Desmosterol

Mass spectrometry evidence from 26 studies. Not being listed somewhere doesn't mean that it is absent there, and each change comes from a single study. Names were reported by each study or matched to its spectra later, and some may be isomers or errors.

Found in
  blood plasma (Homo sapiens); 6 studies
  pancreas (Homo sapiens); 1 study
  keratinocytes (Homo sapiens); 1 study
  sputum (Homo sapiens); 1 study
  liver (Homo sapiens); 1 study
  blood serum (Homo sapiens); 1 study
  blood (Homo sapiens); 1 study
  amniotic fluid (Homo sapiens); 1 study
  brain (Mus musculus); 1 study
  hindbrain (Mus musculus); 1 study
  glioblastoma neurospheres (Mus musculus); 1 study
  placenta (Mus musculus); 1 study
  RAW264.7 cells (Mus musculus); 1 study
  small intestine (Mus musculus); 1 study
  colon mucosa (Mus musculus); 1 study
  blood serum (Mus musculus); 1 study
  amniotic fluid (Rattus norvegicus); 1 study
  hippocampus (Rattus norvegicus); 1 study
  cerebral cortex (Rattus norvegicus); 1 study
  blood plasma (Tamiasciurus hudsonicus); 1 study

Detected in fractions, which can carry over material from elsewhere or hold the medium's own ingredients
  RAW264.7 cells, mitochondria (Mus musculus); 1 study
  RAW264.7 cells, plasma membrane (Mus musculus); 1 study

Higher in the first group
  Ift88 knockout vs Ift88 rescue [mouse Ift88-null kidney cells]: 1.9× (n=6)
  mutant IDH1 (NPAI) vs NPA [neurosphere cultures of primary glioblastoma cells from mice]: 2.8× (n=4)
  steatosis vs normal liver [liver biopsies from human patients]: 1.8× (n=17)
  NASH vs normal liver [liver biopsies from human patients]: 1.6× (n=20)
  cirrhosis vs normal liver [liver biopsies from human patients]: 1.8× (n=20)
  high cholesterol/high fat diet vs normal diet, both Ldlr knockout [thioglycollate-elicited peritoneal macrophages of male mice]: 4.7× (n=9)
  Ldlr knockout vs wild type, both on high cholesterol/high fat diet [thioglycollate-elicited peritoneal macrophages of male mice]: 4.4× (n=9)

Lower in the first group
  10 mg/kg ZL006 vs vehicle, in the post-stroke depression model [brain cortex of rats]: 2.4× (n=6)